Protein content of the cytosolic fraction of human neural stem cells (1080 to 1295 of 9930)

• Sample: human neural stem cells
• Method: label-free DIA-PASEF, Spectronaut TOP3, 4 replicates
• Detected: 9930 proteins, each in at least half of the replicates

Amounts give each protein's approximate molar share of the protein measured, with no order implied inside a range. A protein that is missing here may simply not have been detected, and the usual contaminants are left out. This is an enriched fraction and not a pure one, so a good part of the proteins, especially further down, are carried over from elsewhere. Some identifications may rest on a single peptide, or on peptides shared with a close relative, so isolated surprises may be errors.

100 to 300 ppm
symbol	protein id	protein
ABI2	Q9NYB9	Abl interactor 2
ACAD9	Q9H845	Complex I assembly factor ACAD9, mitochondrial
ACOT13	Q9NPJ3	Acyl-coenzyme A thioesterase 13
ACTL6A	O96019	Actin-like protein 6A
ADK	P55263	Adenosine kinase
AKR7A2	O43488	Aflatoxin B1 aldehyde reductase member 2
ALDH16A1	Q8IZ83	Aldehyde dehydrogenase family 16 member A1
ANKS1B	Q7Z6G8	Ankyrin repeat and sterile alpha motif domain-containing protein 1B
ANXA2	P07355	Annexin A2
AP1M1	Q9BXS5	AP-1 complex subunit mu-1
AP2A2	O94973	AP-2 complex subunit alpha-2
APBA2	Q99767	Amyloid-beta A4 precursor protein-binding family A member 2
ARPC5L	Q9BPX5	Actin-related protein 2/3 complex subunit 5-like protein
ARPP19	P56211	cAMP-regulated phosphoprotein 19
ASNS	P08243	Asparagine synthetase [glutamine-hydrolyzing]
ATP5MJ	P56378	ATP synthase F(0) complex subunit j, mitochondrial
ATP5PB	P24539	ATP synthase peripheral stalk subunit b, mitochondrial
ATP6V1D	Q9Y5K8	V-type proton ATPase subunit D
BCCIP	Q9P287	BRCA2 and CDKN1A-interacting protein
BTF3	P20290	Transcription factor BTF3
CARM1	Q86X55	Histone-arginine methyltransferase CARM1
CCDC12	Q8WUD4	Coiled-coil domain-containing protein 12
CD276	Q5ZPR3	CD276 antigen
CD99	P14209	CD99 antigen
CDH2	P19022	Cadherin-2
CMPK1	P30085	UMP-CMP kinase
CNBP	P62633	CCHC-type zinc finger nucleic acid binding protein
CNN1	P51911	Calponin-1
COPG2	Q9UBF2	Coatomer subunit gamma-2
COPS5	Q92905	COP9 signalosome complex subunit 5
COPS6	Q7L5N1	COP9 signalosome complex subunit 6
COX6C	P09669	Cytochrome c oxidase subunit 6C
CPD	O75976	Carboxypeptidase D
CPNE3	O75131	Copine-3
CPSF3	Q9UKF6	Cleavage and polyadenylation specificity factor subunit 3
CPSF7	Q8N684	Cleavage and polyadenylation specificity factor subunit 7
CSPG4	Q6UVK1	Chondroitin sulfate proteoglycan 4
CYC1	P08574	Cytochrome c1, heme protein, mitochondrial
DAZAP1	Q96EP5	DAZ-associated protein 1
DBNL	Q9UJU6	Drebrin-like protein
DDI2	Q5TDH0	Protein DDI1 homolog 2
DDX23	Q9BUQ8	Probable ATP-dependent RNA helicase DDX23
DDX3X	O00571	ATP-dependent RNA helicase DDX3X
DDX47	Q9H0S4	Probable ATP-dependent RNA helicase DDX47
DHX30	Q7L2E3	ATP-dependent RNA helicase DHX30
DIAPH1	O60610	Protein diaphanous homolog 1
DIS3	Q9Y2L1	Exosome complex exonuclease RRP44
DTD1	Q8TEA8	D-aminoacyl-tRNA deacylase 1
DYNC1LI2	O43237	Cytoplasmic dynein 1 light intermediate chain 2
DYNLL2	Q96FJ2	Dynein light chain 2, cytoplasmic
E2F7	Q96AV8	Transcription factor E2F7
EBNA1BP2	Q99848	Probable rRNA-processing protein EBP2
EDC4	Q6P2E9	Enhancer of mRNA-decapping protein 4
EIF2B5	Q13144	Translation initiation factor eIF2B subunit epsilon
EIF5	P55010	Eukaryotic translation initiation factor 5
EIF5B	O60841	Eukaryotic translation initiation factor 5B
ELMOD2	Q8IZ81	ELMO domain-containing protein 2
EMD	P50402	Emerin
ENO2	P09104	Gamma-enolase
ENY2	Q9NPA8	Transcription and mRNA export factor ENY2
ERO1A	Q96HE7	ERO1-like protein alpha
EXOSC7	Q15024	Exosome complex component RRP42
EXOSC9	Q06265	Exosome complex component RRP45
FAF1	Q9UNN5	FAS-associated factor 1
FAH	P16930	Fumarylacetoacetase
FGFBP3	Q8TAT2	Fibroblast growth factor-binding protein 3
FKBP8	Q14318	Peptidyl-prolyl cis-trans isomerase FKBP8
FLOT1	O75955	Flotillin-1
GAR1	Q9NY12	H/ACA ribonucleoprotein complex subunit 1
GET3	O43681	ATPase GET3
GLUL	P15104	Glutamine synthetase
GTF2F2	P13984	General transcription factor IIF subunit 2
H1-0	P07305	Histone H1.0
H2AC21	Q8IUE6	Histone H2A type 2-B
HADH	Q16836	Hydroxyacyl-coenzyme A dehydrogenase, mitochondrial
HEXB	P07686	Beta-hexosaminidase subunit beta
HIBADH	P31937	3-hydroxyisobutyrate dehydrogenase, mitochondrial
HM13	Q8TCT9	Signal peptide peptidase
HMGB1	P09429	High mobility group protein B1
HSPA14	Q0VDF9	Heat shock 70 kDa protein 14
IARS2	Q9NSE4	Isoleucine--tRNA ligase, mitochondrial
IDE	P14735	Insulin-degrading enzyme
IGF2R	P11717	Cation-independent mannose-6-phosphate receptor
KBTBD8	Q8NFY9	Kelch repeat and BTB domain-containing protein 8
KHDRBS1	Q07666	KH domain-containing, RNA-binding, signal transduction-associated protein 1
KLC1	Q07866	Kinesin light chain 1
KRAS	P01116	GTPase KRas
LAP3	P28838	Cytosol aminopeptidase
LARP7	Q4G0J3	La-related protein 7
LPCAT1	Q8NF37	Lysophosphatidylcholine acyltransferase 1
LRRC57	Q8N9N7	Leucine-rich repeat-containing protein 57
LSM3	P62310	U6 snRNA-associated Sm-like protein LSm3
LZTFL1	Q9NQ48	Leucine zipper transcription factor-like protein 1
MCU	Q8NE86	Calcium uniporter protein, mitochondrial
METAP2	P50579	Methionine aminopeptidase 2
MRPL1	Q9BYD6	Large ribosomal subunit protein uL1m
MRPL15	Q9P015	Large ribosomal subunit protein uL15m
MRPL39	Q9NYK5	Large ribosomal subunit protein mL39
MRPS23	Q9Y3D9	Small ribosomal subunit protein mS23
MTAP	Q13126	S-methyl-5'-thioadenosine phosphorylase
MTHFD1L	Q6UB35	Monofunctional C1-tetrahydrofolate synthase, mitochondrial
NAGA	P17050	Alpha-N-acetylgalactosaminidase
NANS	Q9NR45	N-acetylneuraminate-9-phosphate synthase
NDUFA4	O00483	Cytochrome c oxidase subunit NDUFA4
NDUFA9	Q16795	NADH dehydrogenase [ubiquinone] 1 alpha subcomplex subunit 9, mitochondrial
NDUFS2	O75306	NADH dehydrogenase [ubiquinone] iron-sulfur protein 2, mitochondrial
NDUFV1	P49821	NADH dehydrogenase [ubiquinone] flavoprotein 1, mitochondrial
NEK9	Q8TD19	Serine/threonine-protein kinase Nek9
NHERF1	O14745	Na(+)/H(+) exchange regulatory cofactor NHE-RF1
NLN	Q9BYT8	Neurolysin, mitochondrial
NOP58	Q9Y2X3	Nucleolar protein 58
NUP133	Q8WUM0	Nuclear pore complex protein Nup133
NUP160	Q12769	Nuclear pore complex protein Nup160
NUP205	Q92621	Nuclear pore complex protein Nup205
NUP62	P37198	Nuclear pore glycoprotein p62
NUP98	P52948	Nuclear pore complex protein Nup98-Nup96
OSTC	Q9NRP0	Oligosaccharyltransferase complex subunit OSTC
PAK1	Q13153	Serine/threonine-protein kinase PAK 1
PDCD11	Q14690	Protein RRP5 homolog
PEPD	P12955	Xaa-Pro dipeptidase
PGM3	O95394	Phosphoacetylglucosamine mutase
PHF21A	Q96BD5	PHD finger protein 21A
PICALM	Q13492	Phosphatidylinositol-binding clathrin assembly protein
PITPNA	Q00169	Phosphatidylinositol transfer protein alpha isoform
PLAA	Q9Y263	Phospholipase A-2-activating protein
PLPBP	O94903	Pyridoxal phosphate homeostasis protein
POLR2C	P19387	DNA-directed RNA polymerase II subunit RPB3
POMP	Q9Y244	Proteasome maturation protein
PPP1CC	P36873	Serine/threonine-protein phosphatase PP1-gamma catalytic subunit
PRAF2	O60831	PRA1 family protein 2
PRKRA	O75569	Interferon-inducible double-stranded RNA-dependent protein kinase activator A
PRPF3	O43395	U4/U6 small nuclear ribonucleoprotein Prp3
PRPSAP2	O60256	Phosphoribosyl pyrophosphate synthase-associated protein 2
PRRC2A	P48634	Protein PRRC2A
PRTG	Q2VWP7	Protogenin
PSMB3	P49720	Proteasome subunit beta type-3
PSMB6	P28072	Proteasome subunit beta type-6
PSMD10	O75832	26S proteasome non-ATPase regulatory subunit 10
PSMD13	Q9UNM6	26S proteasome non-ATPase regulatory subunit 13
PSME2	Q9UL46	Proteasome activator complex subunit 2
PSME3	P61289	Proteasome activator complex subunit 3
PSPH	P78330	Phosphoserine phosphatase
PYGB	P11216	Glycogen phosphorylase, brain form
QDPR	P09417	Dihydropteridine reductase
RAB14	P61106	Ras-related protein Rab-14
RAB5A	P20339	Ras-related protein Rab-5A
RAB6A	P20340	Ras-related protein Rab-6A
RALA	P11233	Ras-related protein Ral-A
RAVER1	Q8IY67	Ribonucleoprotein PTB-binding 1
RBM17	Q96I25	Splicing factor 45
RBP1	P09455	Retinol-binding protein 1
RDH11	Q8TC12	Retinol dehydrogenase 11
RDX	P35241	Radixin
RFC3	P40938	Replication factor C subunit 3
RO60	P10155	RNA-binding protein RO60
RPA2	P15927	Replication protein A 32 kDa subunit
RPRD1B	Q9NQG5	Regulation of nuclear pre-mRNA domain-containing protein 1B
RPS28	P62857	Small ribosomal subunit protein eS28
RRBP1	Q9P2E9	Ribosome-binding protein 1
RRP1B	Q14684	Ribosomal RNA processing protein 1 homolog B
SAFB	Q15424	Scaffold attachment factor B1
SARNP	P82979	SAP domain-containing ribonucleoprotein
SARS1	P49591	Serine--tRNA ligase, cytoplasmic
SARS2	Q9NP81	Serine--tRNA ligase, mitochondrial
SCRIB	Q14160	Protein scribble homolog
SEC23A	Q15436	Protein transport protein Sec23A
SF1	Q15637	Splicing factor 1
SF3B4	Q15427	Splicing factor 3B subunit 4
SF3B6	Q9Y3B4	Splicing factor 3B subunit 6
SH3PXD2B	A1X283	SH3 and PX domain-containing protein 2B
SLC1A5	Q15758	Neutral amino acid transporter B(0)
SLC25A5	P05141	ADP/ATP translocase 2
SLC3A2	P08195	Amino acid transporter heavy chain SLC3A2
SLTM	Q9NWH9	SAFB-like transcription modulator
SMC2	O95347	Structural maintenance of chromosomes protein 2
SNRNP40	Q96DI7	U5 small nuclear ribonucleoprotein 40 kDa protein
SNRPA	P09012	U1 small nuclear ribonucleoprotein A
SNRPD3	P62318	Small nuclear ribonucleoprotein Sm D3
SNW1	Q13573	SNW domain-containing protein 1
SNX5	Q9Y5X3	Sorting nexin-5
SNX6	Q9UNH7	Sorting nexin-6
SPTLC1	O15269	Serine palmitoyltransferase 1
SRP19	P09132	Signal recognition particle 19 kDa protein
SRSF4	Q08170	Serine/arginine-rich splicing factor 4
SRSF6	Q13247	Serine/arginine-rich splicing factor 6
STT3B	Q8TCJ2	Dolichyl-diphosphooligosaccharide--protein glycosyltransferase subunit STT3B
SUGP2	Q8IX01	SURP and G-patch domain-containing protein 2
SUMO2	P61956	Small ubiquitin-related modifier 2
SYNE1	Q8NF91	Nesprin-1
TAX1BP1	Q86VP1	Tax1-binding protein 1
TEX9	Q8N6V9	Testis-expressed protein 9
THOC3	Q96J01	THO complex subunit 3
TIPRL	O75663	TIP41-like protein
TM4SF4	P48230	Transmembrane 4 L6 family member 4
TMED5	Q9Y3A6	Transmembrane emp24 domain-containing protein 5
TMED9	Q9BVK6	Transmembrane emp24 domain-containing protein 9
TMEM167A	Q8TBQ9	Protein kish-A
TMOD3	Q9NYL9	Tropomodulin-3
TNPO3	Q9Y5L0	Transportin-3
TRIR	Q9BQ61	Telomerase RNA component interacting RNase
TRMT10C	Q7L0Y3	tRNA methyltransferase 10 homolog C
TRMT112	Q9UI30	Multifunctional methyltransferase subunit TRM112-like protein
TSFM	P43897	Elongation factor Ts, mitochondrial
TSPAN6	O43657	Tetraspanin-6
TTC1	Q99614	Tetratricopeptide repeat protein 1
TUBB6	Q9BUF5	Tubulin beta-6 chain
UPF1	Q92900	Regulator of nonsense transcripts 1
USO1	O60763	General vesicular transport factor p115
USP7	Q93009	Ubiquitin carboxyl-terminal hydrolase 7
VAPA	Q9P0L0	Vesicle-associated membrane protein-associated protein A
VPS26A	O75436	Vacuolar protein sorting-associated protein 26A
WDR18	Q9BV38	WD repeat-containing protein 18
WDR82	Q6UXN9	WD repeat-containing protein 82
XPNPEP1	Q9NQW7	Xaa-Pro aminopeptidase 1
ZC3H15	Q8WU90	Zinc finger CCCH domain-containing protein 15
ZNF20	P17024	Zinc finger protein 20